# Metabolites identified in Penicillium atrosanguineum cultures grown on different media

Penicillium atrosanguineum is a filamentous fungus that can produce phoenicin, a bibenzoquinone pigment. Several wild-type Penicillium species make it in large amounts only under certain conditions. Here the fungus was grown on a range of growth media to look for what triggers production. Culture extracts were analysed by liquid chromatography with tandem mass spectrometry, and compounds were named by matching fragment spectra to reference libraries.

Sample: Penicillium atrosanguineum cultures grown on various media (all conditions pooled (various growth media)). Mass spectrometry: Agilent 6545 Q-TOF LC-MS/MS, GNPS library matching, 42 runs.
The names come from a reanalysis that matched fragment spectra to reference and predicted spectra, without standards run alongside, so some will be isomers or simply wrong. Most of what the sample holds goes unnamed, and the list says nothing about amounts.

| name | runs seen in |
| --- | --- |
| Pantothenic acid | 17/42 |
| Tryptoquivaline Q | 17/42 |
| Valylphenylalanine | 13/42 |
| Mevalolactone | 12/42 |
| Riboflavin | 12/42 |
| Spermidine | 9/42 |
| Arginine | 8/42 |
| Phenylalanine | 8/42 |
| Tryptophan | 8/42 |
| Tyrosine | 6/42 |
| Methionine | 5/42 |
| N-Acetylphenylalanine | 5/42 |
| Spermine | 5/42 |
| Valylproline | 5/42 |
| Glutamic acid | 4/42 |
| Glycerophosphocholine | 4/42 |
| Histidine | 4/42 |
| Phe-C4:0 | 4/42 |
| Thr-Phe | 4/42 |
| Val-Trp | 4/42 |
| 5'-Methylthioadenosine | 3/42 |
| Asparaginyl-phenylalanine | 3/42 |
| CAR 2:0 | 3/42 |
| Fumiquinazoline A | 3/42 |
| Nicotinic acid | 3/42 |
| pyroGlu-Pro | 3/42 |

Fumiquinazoline A and tryptoquivaline Q are quinazoline alkaloids built from tryptophan and anthranilate, and are characteristic secondary metabolites of Penicillium and Aspergillus. The extracts include culture medium, so some of the free amino acids, dipeptides and vitamins such as riboflavin, pantothenic acid and nicotinic acid may come from peptone- or yeast-extract-based media rather than from the fungus.